Mus musculus Rnf31 – E3 ubiquitin-protein ligase RNF31

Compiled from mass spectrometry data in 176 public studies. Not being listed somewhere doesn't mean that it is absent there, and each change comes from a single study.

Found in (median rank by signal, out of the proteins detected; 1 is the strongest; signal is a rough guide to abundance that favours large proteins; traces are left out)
• MIN6 cells  no. 520 of 8300 (1 study)
• naive CD4+ T cells  no. 990 of 4200 (2 studies, 770 to 1200)
• spermatocytes  no. 1700 of 7000 (1 study)
• B cells  no. 2000 of 6800 (2 studies, 1700 to 2200)
• colon epithelial cells  no. 2400 of 7300 (2 studies, 1600 to 3200)
• activated CD4+ T cells  no. 2100 of 4600 (2 studies, 1800 to 2500)
• blood myeloid cells  no. 2400 of 6000 (1 study)
• nucleus accumbens  no. 2300 of 5400 (1 study)
• Th2 cells  no. 2700 of 7200 (2 studies, 2600 to 2800)
• liver endothelial cells  no. 2100 of 4100 (1 study)
• induced regulatory T cells  no. 2100 of 3800 (1 study)
• lymph node T cells  no. 2900 of 7000 (1 study)
• intestinal crypts  no. 2200 of 4100 (1 study)
• liver sinusoidal endothelial cells  no. 2800 of 6500 (1 study)
• activated B cells  no. 3000 of 7800 (2 studies, 2700 to 3400)
• activated splenocytes  no. 2500 of 5000 (1 study)
• natural killer cells  no. 2400 of 4600 (1 study)
• spleen T cells  no. 2100 of 3300 (1 study)
• bone marrow neutrophils  no. 2400 of 4200 (1 study)
• striatum  no. 3400 of 8800 (1 study)
• spleen B cells  no. 2900 of 5900 (2 studies, 2600 to 3100)
• bone marrow inflammatory monocytes  no. 3100 of 6700 (1 study)
• testis  no. 3600 of 8900 (2 studies, 2600 to 4600)
• spermatogonia  no. 3300 of 7300 (1 study)
• MH22a cells  no. 3100 of 6300 (1 study)
• glomeruli  no. 3800 of 9700 (1 study)
• ileum  no. 3000 of 6100 (1 study)
• AML cells  no. 3000 of 5600 (1 study)
• spinal cord macrophages  no. 3700 of 8400 (1 study)
• naive CD8+ T cells  no. 2700 of 4300 (1 study)
• colon epithelium (Mus musculus with Citrobacter rodentium)  no. 3200 of 6300 (1 study)
• lung tumor  no. 3000 of 5500 (1 study)
• lung neutrophils  no. 2700 of 4200 (1 study)
• cytotoxic T cells  no. 3400 of 6800 (3 studies, 2700 to 3500)
• proximal colon  no. 3200 of 5900 (1 study)
• gonadal white adipocytes  no. 3600 of 7600 (1 study)
• CD4+ T cells  no. 3500 of 7100 (7 studies, 2700 to 4500)
• ML-1 cells  no. 3500 of 7000 (1 study)
• pancreatic islets  no. 3800 of 8400 (3 studies, 3200 to 4400)
• distal colon  no. 3200 of 6000 (1 study)
• CD8+ T cells  no. 3400 of 6800 (10 studies, middle half 3000 to 3900)
• cultured microglia  no. 3500 of 7000 (1 study)
• dorsal root ganglion  no. 4000 of 8800 (2 studies, 3000 to 4900)
• embryonic stem cells  no. 3600 of 7200 (5 studies, 3400 to 4800)
• marginal zone B cells  no. 3000 of 4900 (1 study)
• splenic marginal zone B cells  no. 3000 of 4900 (1 study)
• MutuDC cells  no. 3400 of 6400 (1 study)
• nucleus pulposus  no. 2800 of 4300 (1 study)
• CGR8 cells  no. 3300 of 6000 (1 study)
• pericytes  no. 3100 of 5000 (1 study)
• forearm bone  no. 3500 of 6400 (1 study)
• preosteoclasts  no. 3300 of 5600 (1 study)
• mini-oocytes  no. 3400 of 6000 (1 study)
• Ba/F3 cells  no. 3100 of 4900 (1 study)
• heart left ventricle  no. 3100 of 5000 (1 study)
• heart  no. 3100 of 4900 (5 studies, 1200 to 3500)
• posterior presomitic mesoderm  no. 3800 of 7400 (1 study)
• γδT17 cells  no. 3400 of 6100 (1 study)
• blood progenitor cells  no. 4000 of 8300 (1 study)
• kidney glomerulus  no. 4200 of 8800 (1 study)
• hippocampus  no. 3800 of 6900 (8 studies, middle half 3000 to 4200)
• liver  no. 4000 of 7800 (9 studies, middle half 3900 to 4700)
• pelvis  no. 3600 of 6100 (1 study)
• thalamus  no. 4300 of 8800 (1 study)
• bone marrow-derived macrophages  no. 3700 of 6300 (5 studies, 2500 to 4100)
• immortalized macrophages  no. 3200 of 4900 (1 study)
• lung fibroblasts  no. 3900 of 7100 (1 study)
• iKras PDAC cells  no. 3300 of 5100 (1 study)
• T cells  no. 3900 of 6800 (2 studies, 3700 to 4000)
• peritoneal macrophages  no. 3900 of 6800 (1 study)
• splenic red pulp macrophages  no. 3800 of 6400 (1 study)
• cardiac outflow tract  no. 3800 of 6200 (1 study)
• anterior presomitic mesoderm  no. 4200 of 7500 (1 study)
• ovary  no. 4000 of 6900 (2 studies, 2700 to 5300)
• spleen  no. 4400 of 8200 (6 studies, 2700 to 5400)
• primary neurons  no. 4600 of 9200 (1 study)
• cerebral cortex  no. 4000 of 6900 (6 studies, 3400 to 4900)
• brain  no. 4000 of 6900 (12 studies, middle half 3900 to 4500)
• somites  no. 4300 of 7500 (1 study)
• bone marrow  no. 4300 of 7600 (2 studies, 4200 to 4400)
• embryonic fibroblasts  no. 4200 of 7200 (6 studies, 1600 to 5700)
• lung  no. 4000 of 6300 (9 studies, middle half 2800 to 4500)
• subcutaneous adipose tissue  no. 4600 of 8700 (1 study)
• diaphragm  no. 3900 of 6100 (1 study)
• thoracic aorta  no. 4400 of 7900 (1 study)
• thymus  no. 4500 of 7900 (2 studies, 4200 to 4700)
• bEnd.3 cells  no. 3800 of 5600 (1 study)
• visceral adipose tissue  no. 4800 of 8700 (1 study)
• podocytes  no. 4400 of 7400 (1 study)
• colon  no. 4800 of 8800 (3 studies, 4800 to 5300)
• hypothalamus  no. 4200 of 6700 (4 studies, 3500 to 4700)
• RAW264.7 cells  no. 4100 of 6200 (1 study)
• prefrontal cortex  no. 4200 of 6200 (1 study)
• glomerulus  no. 4200 of 6300 (1 study)
• large intestine  no. 4600 of 7300 (1 study)
• pancreas  no. 4800 of 7900 (1 study)
• microglia  no. 4400 of 6700 (2 studies, 4000 to 4900)
• kidney  no. 4700 of 7400 (4 studies, 790 to 5200)
• gonadal adipose tissue  no. 4500 of 6400 (1 study)
• cortical neurons  no. 5300 of 8600 (1 study)
• brown adipose tissue  no. 5100 of 7900 (1 study)
• forebrain  no. 5200 of 7600 (1 study)
• fibroblasts  no. 5400 of 7900 (1 study)
• IMG microglial cells  no. 5500 of 8100 (1 study)
• intestine  no. 5600 of 8000 (1 study)

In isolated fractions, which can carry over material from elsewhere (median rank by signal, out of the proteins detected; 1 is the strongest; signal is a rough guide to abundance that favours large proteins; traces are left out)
• bone marrow, cytoplasm  no. 1400 of 8000 (1 study)
• bone marrow, membranes  no. 2600 of 8900 (1 study)

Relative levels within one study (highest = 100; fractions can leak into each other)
• cultured microglia 100, microglia 28, BV-2 cells 18

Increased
• hepatocyte-specific Atg7 knockout vs control — cytoplasmic fraction of livers from 3-month-old C57BL/6 mice — 2.5x
• 4F mini-oocytes (day 21) vs in vivo fully grown oocytes — oocyte-like cells (mini-oocytes) induced in culture from mouse embryonic stem cells vs fully grown oocytes collected from ovaries of mice — 2.7x (n=3)
• 8F mini-oocytes (day 21) vs in vivo fully grown oocytes — oocyte-like cells (mini-oocytes) induced in culture from mouse embryonic stem cells vs fully grown oocytes collected from ovaries of mice — 2.5x (n=3)

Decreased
• activated vs naive — primary B cells from mouse lymph nodes — 1.9x (n=3)
• wild-type C. rodentium-attached cells (6 dpi) vs uninfected — EpCAM+ colonic epithelial cells sorted from distal colon of C57BL/6 mice — 1.5x (n=3)
• CRM12 C. rodentium-attached cells (6 dpi) vs uninfected — EpCAM+ colonic epithelial cells sorted from distal colon of C57BL/6 mice — 1.6x (n=3)
• CYLD-deficient vs wild-type, day 3 of reprogramming — mouse embryonic fibroblasts and early iPSC colonies during reprogramming with Yamanaka factors — 1.8x (n=3)
• day 3 vs day 0 of reprogramming, CYLD-deficient — mouse embryonic fibroblasts and early iPSC colonies during reprogramming with Yamanaka factors — 1.5x (n=3)
• 120 h vs 0 h — mouse embryonic stem cell-derived gastruloids — 1.6x (n=3)
• p62 T352A knock-in vs p62 wild type, both with hepatocyte Atg7 knockout — cytoplasmic fraction of livers from 3-month-old C57BL/6 mice — 2.5x
• Ube2h conditional knockout (Vav1-Cre) vs wild type — sorted blood reticulocytes of mice — 1.3x (n=3)
• zygotene vs leptotene spermatocytes — sorted male germ cells from mouse testis — 2.9x (n=3)
• early pachytene vs zygotene spermatocytes — sorted male germ cells from mouse testis — 1.5x (n=3)

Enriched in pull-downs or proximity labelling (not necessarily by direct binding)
• IL-17 stimulation (15 min) vs post-lysis control, TBK1/IKKε double knockout cells — IL-17 receptor complex pull-downs from mouse ST2 cells — quantified only in DKO stimulated (n=2)
• GITR ligand-stimulated signalling complex vs negative control pull-downs — tandem FLAG/Strep affinity purifications with recombinant GITR ligand from PMA/ionomycin pre-activated C57BL/6J mouse T cells — quantified only in GITRL stimulated (n=3)